**TERC (Thylakoid membrane protein TERC, chloroplastic), Arabidopsis thaliana**

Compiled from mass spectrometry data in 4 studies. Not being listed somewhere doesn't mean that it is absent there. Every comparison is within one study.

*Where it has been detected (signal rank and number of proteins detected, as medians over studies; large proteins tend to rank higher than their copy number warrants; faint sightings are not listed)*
• whole plant	rank 2300 of 4600 (1 study)

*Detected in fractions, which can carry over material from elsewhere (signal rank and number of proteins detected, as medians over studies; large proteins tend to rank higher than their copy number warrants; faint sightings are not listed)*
• shoot, thylakoids	rank 340 of 2600 (1 study)
• chloroplasts	rank 630 of 3700 (1 study)

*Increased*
• pNHP1 line vs wild type, in leaves of 28-day-old Arabidopsis thaliana plants: 2.3× (n=3)
• pNHP2 line vs wild type, in leaves of 28-day-old Arabidopsis thaliana plants: 2.3× (n=3)